MSMEG_1016 Secreted protein, Mycolicibacterium smegmatis

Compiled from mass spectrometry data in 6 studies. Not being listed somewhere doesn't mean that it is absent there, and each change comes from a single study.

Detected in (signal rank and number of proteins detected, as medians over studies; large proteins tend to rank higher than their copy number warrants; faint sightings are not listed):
cultured cells | rank 1100 of 3200 (6 studies, 400 to 2100)

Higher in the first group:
zinc-limited vs zinc-replete medium [Mycolicibacterium smegmatis mc2155 wild-type cultures]: quantified only in WT zinc-limited (n=3)

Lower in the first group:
heat shock 45 °C for 3 h vs 37 °C, wild type [Mycolicibacterium smegmatis MC2 155 cultures grown in 7H9 medium]: 1.6x (n=3)